== Rattus norvegicus Paqr4 – Progestin and adipoQ receptor family member 4 [Q568Z3] ==

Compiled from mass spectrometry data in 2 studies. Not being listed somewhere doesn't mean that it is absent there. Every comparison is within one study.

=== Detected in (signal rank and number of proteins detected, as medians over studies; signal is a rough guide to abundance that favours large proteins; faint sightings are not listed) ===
  frontal cortex | #4000 of 6700 (1 study)

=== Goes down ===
  membrane-enriched fraction of rat L6 myoblast cell line differentiated into myotubes | 1 day of differentiation vs undifferentiated myoblasts | 1.4× (n=3)
  membrane-enriched fraction of rat L6 myoblast cell line differentiated into myotubes | 3 days of differentiation vs undifferentiated myoblasts | 2.3× (n=3)
  membrane-enriched fraction of rat L6 myoblast cell line differentiated into myotubes | 7-day myotubes vs undifferentiated myoblasts | 3.4× (n=3)